== TGGT1_306930, putative proteasome subunit beta type 7 precursor in Toxoplasma gondii [S7W0V7] ==

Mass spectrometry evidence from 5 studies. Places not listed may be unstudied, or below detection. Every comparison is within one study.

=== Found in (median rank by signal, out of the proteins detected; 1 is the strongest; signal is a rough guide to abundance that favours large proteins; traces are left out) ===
- tachyzoites [#810 of 4400 (3 studies, 580 to 910)]
- cultured cells [#690 of 2600 (1 study)]

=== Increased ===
- cultured human cells; Toxoplasma gondii infection vs uninfected: quantified only in infected (n=6)